## Vitis vinifera VITISV_004513 Coatomer subunit beta

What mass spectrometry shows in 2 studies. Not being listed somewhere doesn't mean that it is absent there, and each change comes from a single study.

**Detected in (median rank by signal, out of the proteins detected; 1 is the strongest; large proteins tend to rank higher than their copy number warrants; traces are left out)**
- berry skin (Vitis vinifera with Vitis berlandieri with Vitis riparia)	no. 520 of 1000 (1 study)
- young leaf (Vitis vinifera with Grapevine red blotch virus)	no. 810 of 2400 (1 study)
- young leaf	no. 890 of 2400 (1 study)
- berry skin	no. 590 of 1000 (1 study)
- berry skin (Vitis vinifera with Vitis labrusca)	no. 540 of 820 (1 study)
- leaf (Vitis vinifera with Grapevine red blotch virus)	no. 1900 of 3000 (1 study)
- leaf	no. 1900 of 2900 (1 study)